**E3 ubiquitin-protein ligase DMA2 (DMA2), Saccharomyces cerevisiae**

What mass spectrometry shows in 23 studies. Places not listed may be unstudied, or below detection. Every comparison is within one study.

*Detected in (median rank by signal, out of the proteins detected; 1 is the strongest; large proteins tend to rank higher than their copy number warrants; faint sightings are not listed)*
- meiotic cells; no. 1400 of 2600 (1 study)
- cultured cells; no. 2200 of 3900 (20 studies, middle half 1900 to 2500)

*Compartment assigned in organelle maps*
- cytosol; yeast cells

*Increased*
- 8 mM DTT (2 h) vs untreated, in whole-cell homogenate of Saccharomyces cerevisiae (strain SSY122) cells grown in SCD medium: 1.5-fold (n=3)

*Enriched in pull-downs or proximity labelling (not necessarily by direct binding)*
- GFP-Sgt1 pull-down vs GFP alone, at 30 °C, in anti-GFP pull-downs from Saccharomyces cerevisiae cells expressing GFP or GFP-Sgt1: 3.3-fold (n=4)
- GFP-Sgt1 pull-down vs GFP alone, after heat shock at 42 °C for 30 min, in anti-GFP pull-downs from Saccharomyces cerevisiae cells expressing GFP or GFP-Sgt1: 8.6-fold (n=4)

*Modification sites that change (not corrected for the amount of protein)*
- S409 phosphorylation (P53924): nitrogen starvation vs exponential growth, wild type, in Saccharomyces cerevisiae wild-type cells grown in synthetic dextrose complete medium: 7.7-fold higher (n=6)
- S71 phosphorylation (P53924): nitrogen starvation vs exponential growth, wild type, in Saccharomyces cerevisiae wild-type cells grown in synthetic dextrose complete medium: 1.6-fold higher (n=6)
- T46 phosphorylation (P53924): nitrogen starvation vs exponential growth, wild type, in Saccharomyces cerevisiae wild-type cells grown in synthetic dextrose complete medium: 2.1-fold lower (n=6)
- T88 phosphorylation (P53924): rapamycin for 1 h vs untreated, in npr1 deletion cells, in Saccharomyces cerevisiae cells grown in synthetic dextrose complete medium: 2-fold lower (n=3)
- T88 phosphorylation (P53924): nitrogen starvation vs exponential growth, wild type, in Saccharomyces cerevisiae wild-type cells grown in synthetic dextrose complete medium: 3.2-fold lower (n=6)